## Mus musculus Reg4 Regenerating islet-derived protein 4

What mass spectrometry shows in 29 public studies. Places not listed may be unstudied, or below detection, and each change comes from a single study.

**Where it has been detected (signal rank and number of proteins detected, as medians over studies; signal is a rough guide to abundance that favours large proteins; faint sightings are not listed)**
• Paneth cells (Mus musculus with Salmonella enterica) [no. 170 of 4600 (1 study)]
• Paneth cells [no. 180 of 4600 (1 study)]
• intestinal crypts [no. 210 of 4100 (1 study)]
• colon secretory progenitor cells [no. 130 of 1100 (1 study)]
• colon absorptive progenitor cells [no. 250 of 1600 (1 study)]
• cecum [no. 670 of 4200 (1 study)]
• colon enterocytes [no. 400 of 1500 (1 study)]
• large intestine [no. 1200 of 7300 (1 study)]
• small intestine [no. 1000 of 5200 (1 study)]
• intestinal epithelial cells [no. 1300 of 7300 (1 study)]
• colon [no. 960 of 3700 (6 studies, 730 to 5300)]
• colon crypt stem cells [no. 720 of 1600 (1 study)]
• intestinal organoids [no. 1500 of 5300 (2 studies, 1100 to 1900)]
• intestine [no. 1800 of 6000 (4 studies, 1500 to 2600)]
• jejunum [no. 2500 of 7600 (2 studies, 1800 to 3100)]
• distal colon [no. 2500 of 6000 (1 study)]
• colon epithelium (Mus musculus with Citrobacter rodentium) [no. 2900 of 6300 (1 study)]
• colon epithelial cells [no. 2900 of 5800 (4 studies, 710 to 4300)]
• colon (Mus musculus with Citrobacter rodentium) [no. 3200 of 4700 (1 study)]
• small intestine epithelium [no. 3400 of 4900 (1 study)]
• ileum [no. 3900 of 6100 (1 study)]

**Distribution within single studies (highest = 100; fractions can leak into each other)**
• small intestine 100, large intestine 74

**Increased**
• differentiated enterocyte-like state (Wnt inhibition with IWP-2) vs crypt-like state (Wnt stimulation with CHIR99021) — mini-gut organoids grown from mouse Lgr5+ intestinal stem cells in Matrigel — 3.2× (n=3)
• differentiated (Wnt inhibition, IWP-2) vs crypt-like (Wnt stimulation, CHIR99021) — mini-gut organoids grown in Matrigel from mouse Lgr5+ intestinal stem cells — 3.2× (n=3)

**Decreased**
• wild-type C. rodentium-attached cells (6 dpi) vs uninfected — EpCAM+ colonic epithelial cells sorted from distal colon of C57BL/6 mice — 4.4× (n=3)
• CRM12 C. rodentium-attached cells (6 dpi) vs uninfected — EpCAM+ colonic epithelial cells sorted from distal colon of C57BL/6 mice — 2.9× (n=3)
• treated vs untreated — distal colon of mice — 6.1× (n=8)
• wild-type Citrobacter rodentium infection vs uninfected — intestinal epithelial cells isolated from the colon of mice — 6.5× (n=2)
• treated vs untreated — proximal colon of mice — 2.7× (n=8)

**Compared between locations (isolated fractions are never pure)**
• secretory progenitors and deep crypt secretory cells vs stem cells — Mus musculus — 6.8× higher (n=3)